== cat.3 (Catalase), Xenopus tropicalis ==

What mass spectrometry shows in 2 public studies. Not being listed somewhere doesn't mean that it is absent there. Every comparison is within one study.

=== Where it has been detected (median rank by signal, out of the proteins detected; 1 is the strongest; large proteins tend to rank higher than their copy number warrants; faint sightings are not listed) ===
back skin [#440 of 2100 (1 study)]
toe tip with claw [#500 of 2100 (1 study)]
toe tip [#600 of 2300 (1 study)]

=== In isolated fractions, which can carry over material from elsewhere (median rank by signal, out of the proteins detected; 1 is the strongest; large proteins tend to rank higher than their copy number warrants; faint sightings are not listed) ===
skin, stratum corneum [#94 of 1200 (1 study)]